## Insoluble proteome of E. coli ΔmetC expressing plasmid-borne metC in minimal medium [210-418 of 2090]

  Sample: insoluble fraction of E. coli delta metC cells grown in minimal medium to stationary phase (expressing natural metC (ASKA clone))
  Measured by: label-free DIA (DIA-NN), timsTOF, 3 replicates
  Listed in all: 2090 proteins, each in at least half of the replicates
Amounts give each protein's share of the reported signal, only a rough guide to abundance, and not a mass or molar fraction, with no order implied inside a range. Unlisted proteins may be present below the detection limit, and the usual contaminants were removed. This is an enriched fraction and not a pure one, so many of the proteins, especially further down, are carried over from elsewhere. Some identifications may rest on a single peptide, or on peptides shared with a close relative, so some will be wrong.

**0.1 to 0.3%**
accD (Acetyl-coenzyme A carboxylase carboxyl transferase subunit beta): known location: cytoplasm; bcp (Peroxiredoxin Bcp); creA (Protein CreA); fimC (Chaperone protein FimC): known location: periplasm; gdhA (NADP-specific glutamate dehydrogenase); gltI (Glutamate/aspartate import solute-binding protein): known location: periplasm; lolD (Lipoprotein-releasing system ATP-binding protein LolD): known location: cell inner membrane; ompX (Outer membrane protein X): known location: cell outer membrane.
osmE (Osmotically-inducible putative lipoprotein OsmE): known location: cell inner membrane; ptsI (Phosphoenolpyruvate-protein phosphotransferase): known location: cytoplasm; rho (Transcription termination factor Rho); rlpA (Endolytic peptidoglycan transglycosylase RlpA): known location: cell membrane; rpsI (Small ribosomal subunit protein uS9); rpsU (Small ribosomal subunit protein bS21); sucD (Succinate--CoA ligase [ADP-forming] subunit alpha); surA (Chaperone SurA): known location: periplasm.
tcyP (L-cystine transporter TcyP): known location: cell inner membrane; tmaR (Pole-localizer protein TmaR): known location: cytoplasm; ynaE (Uncharacterized protein YnaE); zapG (Z-ring associated protein G): known location: cell inner membrane.

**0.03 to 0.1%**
accB (Biotin carboxyl carrier protein of acetyl-CoA carboxylase); aceF (Dihydrolipoyllysine-residue acetyltransferase component of pyruvate dehydrogenase complex); ackA (Acetate kinase): known location: cytoplasm; apt (Adenine phosphoribosyltransferase): known location: cytoplasm; arcA (Aerobic respiration control protein ArcA): known location: cytoplasm; argG (Argininosuccinate synthase): known location: cytoplasm; argT (Lysine/arginine/ornithine-binding periplasmic protein): known location: periplasm; aroG (Phospho-2-dehydro-3-deoxyheptonate aldolase, Phe-sensitive); artI (Putative ABC transporter arginine-binding protein 2): known location: periplasm; asnS (Asparagine--tRNA ligase): known location: cytoplasm; atpE (ATP synthase subunit c): known location: cell inner membrane; bamB (Outer membrane protein assembly factor BamB): known location: cell outer membrane; bamC (Outer membrane protein assembly factor BamC): known location: cell outer membrane; bamE (Outer membrane protein assembly factor BamE): known location: cell outer membrane; bglX (Periplasmic beta-glucosidase): known location: periplasm; bhsA (Multiple stress resistance protein BhsA): known location: cell outer membrane; can (Carbonic anhydrase 2); carA (Carbamoyl phosphate synthase small chain); chrR (Quinone reductase); copA (Copper-exporting P-type ATPase): known location: cell inner membrane and cytoplasm; cpoB (Cell division coordinator CpoB): known location: periplasm; cpxR (Transcriptional regulatory protein CpxR): known location: cytoplasm; cspI (Cold shock-like protein CspI): known location: cytoplasm; csrA (Carbon storage regulator): known location: cytoplasm; cydA (Cytochrome bd-I ubiquinol oxidase subunit 1): known location: cell inner membrane; cysA (Sulfate/thiosulfate import ATP-binding protein CysA): known location: cell inner membrane; dapA (4-hydroxy-tetrahydrodipicolinate synthase): known location: cytoplasm; degQ (Periplasmic pH-dependent serine endoprotease DegQ): known location: periplasm; dppD (Dipeptide transport ATP-binding protein DppD): known location: cell inner membrane.
dps (DNA protection during starvation protein): known location: cytoplasm and nucleoid; eda (KHG/KDPG aldolase): known location: cytoplasm; efp (Elongation factor P): known location: cytoplasm; elaB (Protein ElaB): known location: cell inner membrane; elbB (Glyoxalase ElbB); entA (2,3-dihydro-2,3-dihydroxybenzoate dehydrogenase); entB (Enterobactin synthase component B): known location: cytoplasm; entC (Isochorismate synthase EntC); fabD (Malonyl CoA-acyl carrier protein transacylase); fabG (3-oxoacyl-[acyl-carrier-protein] reductase FabG); fabH (Beta-ketoacyl-[acyl-carrier-protein] synthase III): known location: cytoplasm; fabI (Enoyl-[acyl-carrier-protein] reductase [NADH] FabI); fepB (Ferric enterobactin-binding periplasmic protein FepB): known location: periplasm; fhuE (Hydroxamate siderophore receptor FhuE): known location: cell outer membrane; fldA (Flavodoxin 1); fliC (Flagellin): known location: secreted and bacterial flagellum; flu (Antigen 43): known location: periplasm and secreted; folE (GTP cyclohydrolase 1); folX (Dihydroneopterin triphosphate 2'-epimerase); fruA (PTS system fructose-specific EIIB'BC component): known location: cell inner membrane; ftsE (Cell division ATP-binding protein FtsE): known location: cell inner membrane; ftsZ (Cell division protein FtsZ): known location: cytoplasm; galF (UTP--glucose-1-phosphate uridylyltransferase); galU (UTP--glucose-1-phosphate uridylyltransferase); gatA (PTS system galactitol-specific EIIA component): known location: cytoplasm; glgB (1,4-alpha-glucan branching enzyme GlgB); glnA (Glutamine synthetase): known location: cytoplasm; gltD (Glutamate synthase [NADPH] small chain); gmhA (Phosphoheptose isomerase): known location: cytoplasm.
gnsA (Protein GnsA); gpmI (2,3-bisphosphoglycerate-independent phosphoglycerate mutase); gpt (Xanthine-guanine phosphoribosyltransferase): known location: cell inner membrane; greA (Transcription elongation factor GreA); grxC (Glutaredoxin 3); gsiB (Glutathione-binding protein GsiB): known location: periplasm; gstB (Glutathione S-transferase GstB); guaB (Inosine-5'-monophosphate dehydrogenase); hflC (Modulator of FtsH protease HflC): known location: cell inner membrane; hinT (Purine nucleoside phosphoramidase); hisD (Histidinol dehydrogenase); hisG (ATP phosphoribosyltransferase): known location: cytoplasm; hldD (ADP-L-glycero-D-manno-heptose-6-epimerase); hslU (ATP-dependent protease ATPase subunit HslU): known location: cytoplasm; htpG (Chaperone protein HtpG): known location: cytoplasm and cell inner membrane; ibpB (Small heat shock protein IbpB): known location: cytoplasm; ilvE (Branched-chain-amino-acid aminotransferase); ilvH (Acetolactate synthase isozyme 3 small subunit); infA (Translation initiation factor IF-1): known location: cytoplasm; infB (Translation initiation factor IF-2): known location: cytoplasm; iraP (Anti-adapter protein IraP): known location: cytoplasm; iscU (Iron-sulfur cluster assembly scaffold protein IscU); ivy (Inhibitor of vertebrate lysozyme): known location: periplasm; katG (Catalase-peroxidase); kdsA (2-dehydro-3-deoxyphosphooctonate aldolase): known location: cytoplasm; lepA (Elongation factor 4): known location: cell inner membrane; leuB (3-isopropylmalate dehydrogenase): known location: cytoplasm; lolA (Outer-membrane lipoprotein carrier protein): known location: periplasm; lolB (Outer-membrane lipoprotein LolB): known location: cell outer membrane.
lpoA (Penicillin-binding protein activator LpoA): known location: cell outer membrane; lpoB (Penicillin-binding protein activator LpoB): known location: cell outer membrane; lptB (Lipopolysaccharide export system ATP-binding protein LptB): known location: cytoplasm and cell inner membrane; luxS (S-ribosylhomocysteine lyase); metN (Methionine import ATP-binding protein MetN): known location: cell inner membrane; minD (Septum site-determining protein MinD): known location: cell inner membrane; minE (Cell division topological specificity factor); mipA (MltA-interacting protein): known location: cell outer membrane; mlaB (Intermembrane phospholipid transport system binding protein MlaB): known location: cytoplasm; mlaC (Intermembrane phospholipid transport system binding protein MlaC): known location: periplasm; mltA (Membrane-bound lytic murein transglycosylase A): known location: cell outer membrane; moaB (Molybdenum cofactor biosynthesis protein B); msbA (ATP-dependent lipid A-core flippase): known location: cell inner membrane; mscL (Large-conductance mechanosensitive channel): known location: cell inner membrane; nadE (NH(3)-dependent NAD(+) synthetase); nagE (PTS system N-acetylglucosamine-specific EIICBA component): known location: cell inner membrane; ndk (Nucleoside diphosphate kinase): known location: cytoplasm; nmpC (Putative outer membrane porin protein NmpC): known location: cell outer membrane; nuoC (NADH-quinone oxidoreductase subunit C/D): known location: cytoplasm and cell inner membrane; nuoG (NADH-quinone oxidoreductase subunit G): known location: cytoplasm and cell inner membrane; nuoI (NADH-quinone oxidoreductase subunit I): known location: cell inner membrane; nusG (Transcription termination/antitermination protein NusG); ompC (Outer membrane porin C): known location: cell outer membrane; ompW (Outer membrane protein W): known location: cell outer membrane; osmC (Peroxiredoxin OsmC): known location: cytoplasm; panB (3-methyl-2-oxobutanoate hydroxymethyltransferase): known location: cytoplasm; pfkA (ATP-dependent 6-phosphofructokinase isozyme 1): known location: cytoplasm; pheS (Phenylalanine--tRNA ligase alpha subunit): known location: cytoplasm; pheT (Phenylalanine--tRNA ligase beta subunit): known location: cytoplasm.
phoP (Transcriptional regulatory protein PhoP): known location: cytoplasm; prc (Tail-specific protease): known location: cell inner membrane; proS (Proline--tRNA ligase): known location: cytoplasm; prs (Ribose-phosphate pyrophosphokinase): known location: cytoplasm; pspA (Phage shock protein A): known location: cytoplasm and cell inner membrane; ptsG (PTS system glucose-specific EIICB component): known location: cell inner membrane; pykA (Pyruvate kinase II); pykF (Pyruvate kinase I); pyrC (Dihydroorotase); rbfA (30S ribosome-binding factor): known location: cytoplasm; rbsB (Ribose import binding protein RbsB): known location: periplasm; ribC (Riboflavin synthase); rlmB (23S rRNA (guanosine-2'-O-)-methyltransferase RlmB): known location: cytoplasm; rodZ (Cytoskeleton protein RodZ): known location: cell inner membrane; rpiA (Ribose-5-phosphate isomerase A); rpmA (Large ribosomal subunit protein bL27); rpmE (Large ribosomal subunit protein bL31); rpmG (Large ribosomal subunit protein bL33); rpoB (DNA-directed RNA polymerase subunit beta); rpoZ (DNA-directed RNA polymerase subunit omega); rpsK (Small ribosomal subunit protein uS11); rpsN (Small ribosomal subunit protein uS14); rraA (Regulator of ribonuclease activity A): known location: cytoplasm; sapF (Putrescine export system ATP-binding protein SapF): known location: cell inner membrane; secA (Protein translocase subunit SecA): known location: cell inner membrane and cytoplasm; secB (Protein-export protein SecB): known location: cytoplasm; seqA (Negative modulator of initiation of replication): known location: cytoplasm; serS (Serine--tRNA ligase): known location: cytoplasm; sohB (Probable protease SohB): known location: cell inner membrane.
ssb (Single-stranded DNA-binding protein); sstT (Serine/threonine transporter SstT): known location: cell inner membrane; stpA (DNA-binding protein StpA): known location: cytoplasm and nucleoid; sucB (Dihydrolipoyllysine-residue succinyltransferase component of 2-oxoglutarate dehydrogenase complex); sucC (Succinate--CoA ligase [ADP-forming] subunit beta); thiB (Thiamine-binding periplasmic protein): known location: periplasm; thrC (Threonine synthase); tktA (Transketolase 1); tolC (Outer membrane protein TolC): known location: cell outer membrane; trpB (Tryptophan synthase beta chain); ubiK (Ubiquinone biosynthesis accessory factor UbiK): known location: cytoplasm; udp (Uridine phosphorylase): known location: cytoplasm; ushA (Protein UshA): known location: periplasm; uspA (Universal stress protein A): known location: cytoplasm; uspF (Universal stress protein F); wbbI (Beta-1,6-galactofuranosyltransferase WbbI): known location: cytoplasm; wzzB (Chain length determinant protein): known location: cell inner membrane; yadG (Uncharacterized ABC transporter ATP-binding protein YadG); yagU (Inner membrane protein YagU): known location: cell inner membrane; yajQ (Nucleotide-binding protein YajQ); ybaK (Cys-tRNA(Pro)/Cys-tRNA(Cys) deacylase YbaK): known location: cytoplasm; ybaY (Uncharacterized lipoprotein YbaY): known location: cell membrane; ybiS (Probable L,D-transpeptidase YbiS): known location: periplasm; ybjP (Uncharacterized lipoprotein YbjP): known location: cell membrane; yceI (Protein YceI): known location: periplasm; ydcL (Uncharacterized lipoprotein YdcL): known location: cell membrane; ydcY (Uncharacterized protein YdcY); ydfG (NADP-dependent 3-hydroxy acid dehydrogenase YdfG); ydhR (Putative monooxygenase YdhR).
ydiJ (D-2-hydroxyglutarate dehydrogenase); ydjA (Putative NAD(P)H nitroreductase YdjA); yebF (Protein YebF): known location: secreted; yedF (Putative sulfur carrier protein YedF); yeiP (Elongation factor P-like protein); yfbU (UPF0304 protein YfbU); yfeY (Uncharacterized protein YfeY); yfgD (Uncharacterized protein YfgD); yggE (Uncharacterized protein YggE); yhbY (RNA-binding protein YhbY): known location: cytoplasm; yiaF (Uncharacterized protein YiaF); yibN (Uncharacterized protein YibN); yicH (AsmA family protein YicH): known location: cell inner membrane; yoaB (RutC family protein YoaB); ytfP (Gamma-glutamylcyclotransferase family protein YtfP).